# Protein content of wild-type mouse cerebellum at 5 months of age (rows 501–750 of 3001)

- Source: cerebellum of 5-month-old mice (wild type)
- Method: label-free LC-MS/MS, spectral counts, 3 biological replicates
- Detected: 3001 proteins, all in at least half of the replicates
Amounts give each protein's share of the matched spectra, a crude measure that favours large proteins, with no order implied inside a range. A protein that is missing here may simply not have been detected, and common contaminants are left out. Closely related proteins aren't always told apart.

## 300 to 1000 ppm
{"gene": "Abhd12", "accession": "Q99LR1", "protein name": "Lysophosphatidylserine lipase ABHD12"}
{"gene": "Abhd16a", "accession": "Q9Z1Q2", "protein name": "Phosphatidylserine lipase ABHD16A"}
{"gene": "Abi1", "accession": "Q8CBW3", "protein name": "Abl interactor 1"}
{"gene": "Acaa2", "accession": "Q8BWT1", "protein name": "3-ketoacyl-CoA thiolase, mitochondrial"}
{"gene": "Acad9", "accession": "Q8JZN5", "protein name": "Complex I assembly factor ACAD9, mitochondrial"}
{"gene": "Acadvl", "accession": "P50544", "protein name": "Very long-chain specific acyl-CoA dehydrogenase, mitochondrial"}
{"gene": "Acot13", "accession": "Q9CQR4", "protein name": "Acyl-coenzyme A thioesterase 13"}
{"gene": "Adsl", "accession": "P54822", "protein name": "Adenylosuccinate lyase"}
{"gene": "Afg3l2", "accession": "Q8JZQ2", "protein name": "Mitochondrial inner membrane m-AAA protease component AFG3L2"}
{"gene": "Ahnak", "accession": "E9Q616", "protein name": "AHNAK nucleoprotein"}
{"gene": "Ahsa1", "accession": "Q8BK64", "protein name": "Activator of 90 kDa heat shock protein ATPase homolog 1"}
{"gene": "Aifm1", "accession": "Q9Z0X1", "protein name": "Apoptosis-inducing factor 1, mitochondrial"}
{"gene": "Ak4", "accession": "Q9WUR9", "protein name": "Adenylate kinase 4, mitochondrial"}
{"gene": "Akr1a1", "accession": "Q9JII6", "protein name": "Aldo-keto reductase family 1 member A1"}
{"gene": "Aldh7a1", "accession": "Q9DBF1", "protein name": "Alpha-aminoadipic semialdehyde dehydrogenase"}
{"gene": "Ampd2", "accession": "Q9DBT5", "protein name": "AMP deaminase 2"}
{"gene": "Anp32a", "accession": "O35381", "protein name": "Acidic leucine-rich nuclear phosphoprotein 32 family member A"}
{"gene": "Anxa7", "accession": "Q07076", "protein name": "Annexin A7"}
{"gene": "App", "accession": "P12023", "protein name": "Amyloid-beta precursor protein"}
{"gene": "Appl2", "accession": "Q8K3G9", "protein name": "DCC-interacting protein 13-beta"}
{"gene": "Arcn1", "accession": "Q5XJY5", "protein name": "Coatomer subunit delta"}
{"gene": "Arhgap26", "accession": "Q6ZQ82", "protein name": "Rho GTPase-activating protein 26"}
{"gene": "Arpc3", "accession": "Q9JM76", "protein name": "Actin-related protein 2/3 complex subunit 3"}
{"gene": "Atad3a", "accession": "Q925I1", "protein name": "ATPase family AAA domain-containing protein 3A"}
{"gene": "Atl1", "accession": "Q8BH66", "protein name": "Atlastin-1"}
{"gene": "Atp6v0a1", "accession": "Q9Z1G4", "protein name": "V-type proton ATPase 116 kDa subunit a 1"}
{"gene": "Atp6v1g2", "accession": "Q9WTT4", "protein name": "V-type proton ATPase subunit G 2"}
{"gene": "C3", "accession": "P01027", "protein name": "Complement C3"}
{"gene": "Ca4", "accession": "Q64444", "protein name": "Carbonic anhydrase 4"}
{"gene": "Cacna1a", "accession": "P97445", "protein name": "Voltage-dependent P/Q-type calcium channel subunit alpha-1A"}
{"gene": "Cacnb4", "accession": "Q8R0S4", "protein name": "Voltage-dependent L-type calcium channel subunit beta-4"}
{"gene": "Cadm4", "accession": "Q8R464", "protein name": "Cell adhesion molecule 4"}
{"gene": "Calu", "accession": "O35887", "protein name": "Calumenin"}
{"gene": "Capn2", "accession": "O08529", "protein name": "Calpain-2 catalytic subunit"}
{"gene": "Cat", "accession": "P24270", "protein name": "Catalase"}
{"gene": "Cct7", "accession": "P80313", "protein name": "T-complex protein 1 subunit eta"}
{"gene": "Cdc37", "accession": "Q61081", "protein name": "Hsp90 co-chaperone Cdc37"}
{"gene": "Cdc42bpa", "accession": "Q3UU96", "protein name": "Serine/threonine-protein kinase MRCK alpha"}
{"gene": "Cdc42ep4", "accession": "Q9JM96", "protein name": "Cdc42 effector protein 4"}
{"gene": "Cep76", "accession": "Q0VEJ0", "protein name": "Centrosomal protein of 76 kDa"}
{"gene": "Chd4", "accession": "Q6PDQ2", "protein name": "Chromodomain-helicase-DNA-binding protein 4"}
{"gene": "Clic4", "accession": "Q9QYB1", "protein name": "Chloride intracellular channel protein 4"}
{"gene": "Clip1", "accession": "Q922J3", "protein name": "CAP-Gly domain-containing linker protein 1"}
{"gene": "Clip2", "accession": "Q9Z0H8", "protein name": "CAP-Gly domain-containing linker protein 2"}
{"gene": "Clmn", "accession": "Q8C5W0", "protein name": "Calmin"}
{"gene": "Clta", "accession": "O08585", "protein name": "Clathrin light chain A"}
{"gene": "Copa", "accession": "Q8CIE6", "protein name": "Coatomer subunit alpha"}
{"gene": "Cotl1", "accession": "Q9CQI6", "protein name": "Coactosin-like protein"}
{"gene": "Cox5a", "accession": "P12787", "protein name": "Cytochrome c oxidase subunit 5A, mitochondrial"}
{"gene": "Cox6c", "accession": "Q9CPQ1", "protein name": "Cytochrome c oxidase subunit 6C"}
{"gene": "Cse1l", "accession": "Q9ERK4", "protein name": "Exportin-2"}
{"gene": "Ctnnd2", "accession": "O35927", "protein name": "Catenin delta-2"}
{"gene": "Ctsd", "accession": "P18242", "protein name": "Cathepsin D"}
{"gene": "Cul3", "accession": "Q9JLV5", "protein name": "Cullin-3"}
{"gene": "Dagla", "accession": "Q6WQJ1", "protein name": "Diacylglycerol lipase-alpha"}
{"gene": "Dbn1", "accession": "Q9QXS6", "protein name": "Drebrin"}
{"gene": "Dbnl", "accession": "Q62418", "protein name": "Drebrin-like protein"}
{"gene": "Ddt", "accession": "O35215", "protein name": "D-dopachrome decarboxylase"}
{"gene": "Ddx6", "accession": "P54823", "protein name": "Probable ATP-dependent RNA helicase DDX6"}
{"gene": "Dgkz", "accession": "Q80UP3", "protein name": "Diacylglycerol kinase zeta"}
{"gene": "Dnajc6", "accession": "Q80TZ3", "protein name": "Auxilin"}
{"gene": "Dpp10", "accession": "Q6NXK7", "protein name": "Inactive dipeptidyl peptidase 10"}
{"gene": "Dync1i1", "accession": "O88485", "protein name": "Cytoplasmic dynein 1 intermediate chain 1"}
{"gene": "Dynlrb1", "accession": "P62627", "protein name": "Dynein light chain roadblock-type 1"}
{"gene": "Echs1", "accession": "Q8BH95", "protein name": "Enoyl-CoA hydratase, mitochondrial"}
{"gene": "Eef1d", "accession": "P57776", "protein name": "Elongation factor 1-delta"}
{"gene": "Ehd3", "accession": "Q9QXY6", "protein name": "EH domain-containing protein 3"}
{"gene": "Eif3c", "accession": "Q8R1B4", "protein name": "Eukaryotic translation initiation factor 3 subunit C"}
{"gene": "Eif4g1", "accession": "Q6NZJ6", "protein name": "Eukaryotic translation initiation factor 4 gamma 1"}
{"gene": "Endod1", "accession": "Q8C522", "protein name": "Endonuclease domain-containing 1 protein"}
{"gene": "Ephx1", "accession": "Q9D379", "protein name": "Epoxide hydrolase 1"}
{"gene": "Eps15", "accession": "P42567", "protein name": "Epidermal growth factor receptor substrate 15"}
{"gene": "Erlin2", "accession": "Q8BFZ9", "protein name": "Erlin-2"}
{"gene": "Erp29", "accession": "P57759", "protein name": "Endoplasmic reticulum resident protein 29"}
{"gene": "Esd", "accession": "Q9R0P3", "protein name": "S-formylglutathione hydrolase"}
{"gene": "Fkbp1a", "accession": "P26883", "protein name": "Peptidyl-prolyl cis-trans isomerase FKBP1A"}
{"gene": "Fnbp1", "accession": "Q80TY0", "protein name": "Formin-binding protein 1"}
{"gene": "Fscn1", "accession": "Q61553", "protein name": "Fascin"}
{"gene": "Fubp1", "accession": "Q91WJ8", "protein name": "Far upstream element-binding protein 1"}
{"gene": "G3bp2", "accession": "P97379", "protein name": "Ras GTPase-activating protein-binding protein 2"}
{"gene": "Gabbr2", "accession": "Q80T41", "protein name": "Gamma-aminobutyric acid type B receptor subunit 2"}
{"gene": "Gatd3", "accession": "Q9D172", "protein name": "Glutamine amidotransferase-like class 1 domain-containing protein 3, mitochondrial"}
{"gene": "Git1", "accession": "Q68FF6", "protein name": "ARF GTPase-activating protein GIT1"}
{"gene": "Gk", "accession": "Q64516", "protein name": "Glycerol kinase"}
{"gene": "Glod4", "accession": "Q9CPV4", "protein name": "Glyoxalase domain-containing protein 4"}
{"gene": "Gna13", "accession": "P27601", "protein name": "Guanine nucleotide-binding protein subunit alpha-13"}
{"gene": "Gpd1l", "accession": "Q3ULJ0", "protein name": "Glycerol-3-phosphate dehydrogenase 1-like protein"}
{"gene": "Gpm6a", "accession": "P35802", "protein name": "Neuronal membrane glycoprotein M6-a"}
{"gene": "Gpr158", "accession": "Q8C419", "protein name": "Metabotropic glycine receptor"}
{"gene": "Gprin1", "accession": "Q3UNH4", "protein name": "G protein-regulated inducer of neurite outgrowth 1"}
{"gene": "Gpx1", "accession": "P11352", "protein name": "Glutathione peroxidase 1"}
{"gene": "Gripap1", "accession": "Q8VD04", "protein name": "GRIP1-associated protein 1"}
{"gene": "H1-2", "accession": "P15864", "protein name": "Histone H1.2"}
{"gene": "Hadh", "accession": "Q61425", "protein name": "Hydroxyacyl-coenzyme A dehydrogenase, mitochondrial"}
{"gene": "Hagh", "accession": "Q99KB8", "protein name": "Hydroxyacylglutathione hydrolase, mitochondrial"}
{"gene": "Hars1", "accession": "Q61035", "protein name": "Histidine--tRNA ligase, cytoplasmic"}
{"gene": "Hibadh", "accession": "Q99L13", "protein name": "3-hydroxyisobutyrate dehydrogenase, mitochondrial"}
{"gene": "Hnrnpll", "accession": "Q921F4", "protein name": "Heterogeneous nuclear ribonucleoprotein L-like"}
{"gene": "Hpcal1", "accession": "P62748", "protein name": "Hippocalcin-like protein 1"}
{"gene": "Hprt1", "accession": "P00493", "protein name": "Hypoxanthine-guanine phosphoribosyltransferase"}
{"gene": "Hsd17b4", "accession": "P51660", "protein name": "Peroxisomal multifunctional enzyme type 2"}
{"gene": "Iars1", "accession": "Q8BU30", "protein name": "Isoleucine--tRNA ligase, cytoplasmic"}
{"gene": "Iars2", "accession": "Q8BIJ6", "protein name": "Isoleucine--tRNA ligase, mitochondrial"}
{"gene": "Idh1", "accession": "O88844", "protein name": "Isocitrate dehydrogenase [NADP] cytoplasmic"}
{"gene": "Ilf3", "accession": "Q9Z1X4", "protein name": "Interleukin enhancer-binding factor 3"}
{"gene": "Inpp1", "accession": "P49442", "protein name": "Inositol polyphosphate 1-phosphatase"}
{"gene": "Inpp4a", "accession": "Q9EPW0", "protein name": "Inositol polyphosphate-4-phosphatase type I A"}
{"gene": "Ivd", "accession": "Q9JHI5", "protein name": "Isovaleryl-CoA dehydrogenase, mitochondrial"}
{"gene": "Kcnab2", "accession": "P62482", "protein name": "Voltage-gated potassium channel subunit beta-2"}
{"gene": "Kiaa0513", "accession": "Q8R0A7", "protein name": "Uncharacterized protein KIAA0513"}
{"gene": "Kif1a", "accession": "P33173", "protein name": "Kinesin-like protein KIF1A"}
{"gene": "Klc1", "accession": "O88447", "protein name": "Kinesin light chain 1"}
{"gene": "Lap3", "accession": "Q9CPY7", "protein name": "Cytosol aminopeptidase"}
{"gene": "Lgi1", "accession": "Q9JIA1", "protein name": "Leucine-rich glioma-inactivated protein 1"}
{"gene": "Lin7a", "accession": "Q8JZS0", "protein name": "Protein lin-7 homolog A"}
{"gene": "Mag", "accession": "P20917", "protein name": "Myelin-associated glycoprotein"}
{"gene": "Mapk3", "accession": "Q63844", "protein name": "Mitogen-activated protein kinase 3"}
{"gene": "Mapre2", "accession": "Q8R001", "protein name": "Microtubule-associated protein RP/EB family member 2"}
{"gene": "Mcu", "accession": "Q3UMR5", "protein name": "Calcium uniporter protein, mitochondrial"}
{"gene": "Me1", "accession": "P06801", "protein name": "NADP-dependent malic enzyme"}
{"gene": "Mecp2", "accession": "Q9Z2D6", "protein name": "Methyl-CpG-binding protein 2"}
{"gene": "Mpp1", "accession": "P70290", "protein name": "55 kDa erythrocyte membrane protein"}
{"gene": "Mpp3", "accession": "O88910", "protein name": "MAGUK p55 subfamily member 3"}
{"gene": "Mtch2", "accession": "Q791V5", "protein name": "Mitochondrial carrier homolog 2"}
{"gene": "Mtcl3", "accession": "Q6NZL0", "protein name": "Microtubule cross-linking factor 3"}
{"gene": "Mthfd1l", "accession": "Q3V3R1", "protein name": "Monofunctional C1-tetrahydrofolate synthase, mitochondrial"}
{"gene": "Myh11", "accession": "O08638", "protein name": "Myosin-11"}
{"gene": "Myh14", "accession": "Q6URW6", "protein name": "Myosin-14"}
{"gene": "Myh9", "accession": "Q8VDD5", "protein name": "Myosin-9"}
{"gene": "Myo18a", "accession": "Q9JMH9", "protein name": "Unconventional myosin-XVIIIa"}
{"gene": "Myo1d", "accession": "Q5SYD0", "protein name": "Unconventional myosin-Id"}
{"gene": "Nbea", "accession": "Q9EPN1", "protein name": "Neurobeachin"}
{"gene": "Ncam2", "accession": "O35136", "protein name": "Neural cell adhesion molecule 2"}
{"gene": "Ncdn", "accession": "Q9Z0E0", "protein name": "Neurochondrin"}
{"gene": "Ndrg3", "accession": "Q9QYF9", "protein name": "Protein NDRG3"}
{"gene": "Ndrg4", "accession": "Q8BTG7", "protein name": "Protein NDRG4"}
{"gene": "Ndufa10", "accession": "Q99LC3", "protein name": "NADH dehydrogenase [ubiquinone] 1 alpha subcomplex subunit 10, mitochondrial"}
{"gene": "Ndufa12", "accession": "Q7TMF3", "protein name": "NADH dehydrogenase [ubiquinone] 1 alpha subcomplex subunit 12"}
{"gene": "Ndufa13", "accession": "Q9ERS2", "protein name": "NADH dehydrogenase [ubiquinone] 1 alpha subcomplex subunit 13"}
{"gene": "Ndufa7", "accession": "Q9Z1P6", "protein name": "NADH dehydrogenase [ubiquinone] 1 alpha subcomplex subunit 7"}
{"gene": "NDUFAB1", "accession": "O14561", "protein name": "Acyl carrier protein, mitochondrial"}
{"gene": "Ndufb10", "accession": "Q9DCS9", "protein name": "NADH dehydrogenase [ubiquinone] 1 beta subcomplex subunit 10"}
{"gene": "Ndufb4", "accession": "Q9CQC7", "protein name": "NADH dehydrogenase [ubiquinone] 1 beta subcomplex subunit 4"}
{"gene": "Ndufb7", "accession": "Q9CR61", "protein name": "NADH dehydrogenase [ubiquinone] 1 beta subcomplex subunit 7"}
{"gene": "Ndufb8", "accession": "Q9D6J5", "protein name": "NADH dehydrogenase [ubiquinone] 1 beta subcomplex subunit 8, mitochondrial"}
{"gene": "Ndufs5", "accession": "Q99LY9", "protein name": "NADH dehydrogenase [ubiquinone] iron-sulfur protein 5"}
{"gene": "Negr1", "accession": "Q80Z24", "protein name": "Neuronal growth regulator 1"}
{"gene": "Nipsnap1", "accession": "O55125", "protein name": "Protein NipSnap homolog 1"}
{"gene": "Nipsnap2", "accession": "O55126", "protein name": "Protein NipSnap homolog 2"}
{"gene": "Nnt", "accession": "Q61941", "protein name": "NAD(P) transhydrogenase, mitochondrial"}
{"gene": "Nrxn3", "accession": "Q6P9K9", "protein name": "Neurexin-3"}
{"gene": "Nucb1", "accession": "Q02819", "protein name": "Nucleobindin-1"}
{"gene": "Nudc", "accession": "O35685", "protein name": "Nuclear migration protein nudC"}
{"gene": "Numa1", "accession": "E9Q7G0", "protein name": "Nuclear mitotic apparatus protein 1"}
{"gene": "Oplah", "accession": "Q8K010", "protein name": "5-oxoprolinase"}
{"gene": "Pak2", "accession": "Q8CIN4", "protein name": "Serine/threonine-protein kinase PAK 2"}
{"gene": "Pcca", "accession": "Q91ZA3", "protein name": "Propionyl-CoA carboxylase alpha chain, mitochondrial"}
{"gene": "Pcmt1", "accession": "P23506", "protein name": "Protein-L-isoaspartate(D-aspartate) O-methyltransferase"}
{"gene": "Pdhx", "accession": "Q8BKZ9", "protein name": "Pyruvate dehydrogenase protein X component, mitochondrial"}
{"gene": "Pdia4", "accession": "P08003", "protein name": "Protein disulfide-isomerase A4"}
{"gene": "Pdxk", "accession": "Q8K183", "protein name": "Pyridoxal kinase"}
{"gene": "Pgm2l1", "accession": "Q8CAA7", "protein name": "Glucose 1,6-bisphosphate synthase"}
{"gene": "Pip5k1c", "accession": "O70161", "protein name": "Phosphatidylinositol 4-phosphate 5-kinase type-1 gamma"}
{"gene": "Pls3", "accession": "Q99K51", "protein name": "Plastin-3"}
{"gene": "Ppa2", "accession": "Q91VM9", "protein name": "Inorganic pyrophosphatase 2, mitochondrial"}
{"gene": "Ppib", "accession": "P24369", "protein name": "Peptidyl-prolyl cis-trans isomerase B"}
{"gene": "Ppp5c", "accession": "Q60676", "protein name": "Serine/threonine-protein phosphatase 5"}
{"gene": "Prdx2", "accession": "Q61171", "protein name": "Peroxiredoxin-2"}
{"gene": "Prdx3", "accession": "P20108", "protein name": "Thioredoxin-dependent peroxide reductase, mitochondrial"}
{"gene": "Prep", "accession": "Q9QUR6", "protein name": "Prolyl endopeptidase"}
{"gene": "Prex1", "accession": "Q69ZK0", "protein name": "Phosphatidylinositol 3,4,5-trisphosphate-dependent Rac exchanger 1 protein"}
{"gene": "Prkacb", "accession": "P68181", "protein name": "cAMP-dependent protein kinase catalytic subunit beta"}
{"gene": "Prkar1a", "accession": "Q9DBC7", "protein name": "cAMP-dependent protein kinase type I-alpha regulatory subunit"}
{"gene": "Prkcb", "accession": "P68404", "protein name": "Protein kinase C beta type"}
{"gene": "Prkcsh", "accession": "O08795", "protein name": "Glucosidase 2 subunit beta"}
{"gene": "Psma1", "accession": "Q9R1P4", "protein name": "Proteasome subunit alpha type-1"}
{"gene": "Psmc3", "accession": "O88685", "protein name": "26S proteasome regulatory subunit 6A"}
{"gene": "Psmd1", "accession": "Q3TXS7", "protein name": "26S proteasome non-ATPase regulatory subunit 1"}
{"gene": "Psmd2", "accession": "Q8VDM4", "protein name": "26S proteasome non-ATPase regulatory subunit 2"}
{"gene": "Psmd3", "accession": "P14685", "protein name": "26S proteasome non-ATPase regulatory subunit 3"}
{"gene": "Ptms", "accession": "Q9D0J8", "protein name": "Parathymosin"}
{"gene": "Ptpn11", "accession": "P35235", "protein name": "Tyrosine-protein phosphatase non-receptor type 11"}
{"gene": "Puf60", "accession": "Q3UEB3", "protein name": "Poly(U)-binding-splicing factor PUF60"}
{"gene": "Purb", "accession": "O35295", "protein name": "Transcriptional regulator protein Pur-beta"}
{"gene": "Rab3gap2", "accession": "Q8BMG7", "protein name": "Rab3 GTPase-activating protein non-catalytic subunit"}
{"gene": "Ranbp2", "accession": "Q9ERU9", "protein name": "E3 SUMO-protein ligase RanBP2"}
{"gene": "Rap1gap2", "accession": "Q5SVL6", "protein name": "Rap1 GTPase-activating protein 2"}
{"gene": "Rapgef4", "accession": "Q9EQZ6", "protein name": "Rap guanine nucleotide exchange factor 4"}
{"gene": "Rbbp9", "accession": "O88851", "protein name": "Serine hydrolase RBBP9"}
{"gene": "Rbm14", "accession": "Q8C2Q3", "protein name": "RNA-binding protein 14"}
{"gene": "Rbm3", "accession": "O89086", "protein name": "RNA-binding protein 3"}
{"gene": "Rbmxl1", "accession": "Q91VM5", "protein name": "RNA binding motif protein, X-linked-like-1"}
{"gene": "Rida", "accession": "P52760", "protein name": "2-iminobutanoate/2-iminopropanoate deaminase"}
{"gene": "Rmdn3", "accession": "Q3UJU9", "protein name": "Regulator of microtubule dynamics protein 3"}
{"gene": "Rnh1", "accession": "Q91VI7", "protein name": "Ribonuclease inhibitor"}
{"gene": "Rpl10", "accession": "Q6ZWV3", "protein name": "Large ribosomal subunit protein uL16"}
{"gene": "Rpl13", "accession": "P47963", "protein name": "Large ribosomal subunit protein eL13"}
{"gene": "Rrbp1", "accession": "Q99PL5", "protein name": "Ribosome-binding protein 1"}
{"gene": "Ryr2", "accession": "E9Q401", "protein name": "Ryanodine receptor 2"}
{"gene": "Septin2", "accession": "P42208", "protein name": "Septin-2"}
{"gene": "Serpinb1a", "accession": "Q9D154", "protein name": "Leukocyte elastase inhibitor A"}
{"gene": "Serpinb6", "accession": "Q60854", "protein name": "Serpin B6"}
{"gene": "Sf3a1", "accession": "Q8K4Z5", "protein name": "Splicing factor 3A subunit 1"}
{"gene": "Sf3b2", "accession": "Q3UJB0", "protein name": "Splicing factor 3B subunit 2"}
{"gene": "Sf3b3", "accession": "Q921M3", "protein name": "Splicing factor 3B subunit 3"}
{"gene": "Sfxn3", "accession": "Q91V61", "protein name": "Sideroflexin-3"}
{"gene": "Sfxn5", "accession": "Q925N0", "protein name": "Sideroflexin-5"}
{"gene": "Sgip1", "accession": "Q8VD37", "protein name": "SH3-containing GRB2-like protein 3-interacting protein 1"}
{"gene": "Sirt2", "accession": "Q8VDQ8", "protein name": "NAD-dependent protein deacetylase sirtuin-2"}
{"gene": "Slc12a2", "accession": "P55012", "protein name": "Solute carrier family 12 member 2"}
{"gene": "Slc17a7", "accession": "Q3TXX4", "protein name": "Vesicular glutamate transporter 1"}
{"gene": "Slc25a22", "accession": "Q9D6M3", "protein name": "Mitochondrial glutamate carrier 1"}
{"gene": "Slc25a25", "accession": "A2ASZ8", "protein name": "Mitochondrial adenyl nucleotide antiporter SLC25A25"}
{"gene": "Slc4a10", "accession": "Q5DTL9", "protein name": "Sodium-driven chloride bicarbonate exchanger"}
{"gene": "Snx2", "accession": "Q9CWK8", "protein name": "Sorting nexin-2"}
{"gene": "Snx27", "accession": "Q3UHD6", "protein name": "Sorting nexin-27"}
{"gene": "Sparcl1", "accession": "P70663", "protein name": "SPARC-like protein 1"}
{"gene": "Spr", "accession": "Q64105", "protein name": "Sepiapterin reductase"}
{"gene": "Sri", "accession": "Q6P069", "protein name": "Sorcin"}
{"gene": "Srrm2", "accession": "Q8BTI8", "protein name": "Serine/arginine repetitive matrix protein 2"}
{"gene": "Stim1", "accession": "P70302", "protein name": "Stromal interaction molecule 1"}
{"gene": "Suclg2", "accession": "Q9Z2I8", "protein name": "Succinate--CoA ligase [GDP-forming] subunit beta, mitochondrial"}
{"gene": "Sugt1", "accession": "Q9CX34", "protein name": "Protein SGT1 homolog"}
{"gene": "Sv2b", "accession": "Q8BG39", "protein name": "Synaptic vesicle glycoprotein 2B"}
{"gene": "Syp", "accession": "Q62277", "protein name": "Synaptophysin"}
{"gene": "Tceal5", "accession": "Q8CCT4", "protein name": "Transcription elongation factor A protein-like 5"}
{"gene": "Tcerg1", "accession": "Q8CGF7", "protein name": "Transcription elongation regulator 1"}
{"gene": "Tfam", "accession": "P40630", "protein name": "Transcription factor A, mitochondrial"}
{"gene": "Thy1", "accession": "P01831", "protein name": "Thy-1 membrane glycoprotein"}
{"gene": "Tjp1", "accession": "P39447", "protein name": "Tight junction protein 1"}
{"gene": "Tmod2", "accession": "Q9JKK7", "protein name": "Tropomodulin-2"}
{"gene": "Tnc", "accession": "Q80YX1", "protein name": "Tenascin"}
{"gene": "Tppp", "accession": "Q7TQD2", "protein name": "Tubulin polymerization-promoting protein"}
{"gene": "Tppp3", "accession": "Q9CRB6", "protein name": "Tubulin polymerization-promoting protein family member 3"}
{"gene": "Trap1", "accession": "Q9CQN1", "protein name": "Heat shock protein 75 kDa, mitochondrial"}
{"gene": "Tuba8", "accession": "Q9JJZ2", "protein name": "Tubulin alpha-8 chain"}
{"gene": "Twf1", "accession": "Q91YR1", "protein name": "Twinfilin-1"}
{"gene": "Uba2", "accession": "Q9Z1F9", "protein name": "SUMO-activating enzyme subunit 2"}
{"gene": "Ubqln1", "accession": "Q8R317", "protein name": "Ubiquilin-1"}
{"gene": "Ugp2", "accession": "Q91ZJ5", "protein name": "UTP--glucose-1-phosphate uridylyltransferase"}
{"gene": "Unc13a", "accession": "Q4KUS2", "protein name": "Protein unc-13 homolog A"}
{"gene": "Uqcrq", "accession": "Q9CQ69", "protein name": "Cytochrome b-c1 complex subunit 8"}
{"gene": "Uso1", "accession": "Q9Z1Z0", "protein name": "General vesicular transport factor p115"}
{"gene": "Vapb", "accession": "Q9QY76", "protein name": "Vesicle-associated membrane protein-associated protein B"}
{"gene": "Vars1", "accession": "Q9Z1Q9", "protein name": "Valine--tRNA ligase"}
{"gene": "Vim", "accession": "P20152", "protein name": "Vimentin"}
{"gene": "Vps13c", "accession": "Q8BX70", "protein name": "Intermembrane lipid transfer protein VPS13C"}
{"gene": "Wdr48", "accession": "Q8BH57", "protein name": "WD repeat-containing protein 48"}
{"gene": "Xpnpep1", "accession": "Q6P1B1", "protein name": "Xaa-Pro aminopeptidase 1"}
{"gene": "Xpo1", "accession": "Q6P5F9", "protein name": "Exportin-1"}